Protocadherin Fat 3 (Fat3) in Rattus norvegicus

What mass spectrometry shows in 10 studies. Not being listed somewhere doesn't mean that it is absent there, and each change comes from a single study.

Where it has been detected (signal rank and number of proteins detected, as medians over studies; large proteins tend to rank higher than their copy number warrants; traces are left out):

neurointermediate lobe of pituitary: no. 1000 of 7400 (2 studies, 810 to 1200)
cardiomyocytes: no. 840 of 1500 (1 study)
bone marrow mesenchymal stromal cells: no. 2500 of 7300 (1 study)
hippocampus: no. 3000 of 8500 (2 studies, 700 to 5400)
frontal cortex: no. 2600 of 5800 (2 studies, 2300 to 2900)
brain: no. 3600 of 5700 (2 studies, 2200 to 5100)

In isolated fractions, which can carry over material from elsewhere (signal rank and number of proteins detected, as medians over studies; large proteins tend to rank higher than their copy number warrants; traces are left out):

frontal cortex, synaptosomes: no. 1700 of 6700 (1 study)